**Nucleolar MIF4G domain-containing protein 1 homolog (CG9004), Drosophila melanogaster [Q9W020]**

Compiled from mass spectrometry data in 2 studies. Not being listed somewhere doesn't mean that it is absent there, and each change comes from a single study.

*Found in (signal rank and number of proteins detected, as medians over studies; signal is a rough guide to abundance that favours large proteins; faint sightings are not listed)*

  S2R+ cells — rank 1900 of 4200 (1 study)

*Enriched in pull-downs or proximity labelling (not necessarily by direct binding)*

  UV crosslinked vs non-crosslinked [oligo-dT polyA+ RNA pull-downs from Drosophila S2 cells]: quantified only in UV (n=3)
  formaldehyde crosslinked vs non-crosslinked [oligo-dT polyA+ RNA pull-downs from Drosophila S2 cells]: quantified only in FA (n=3)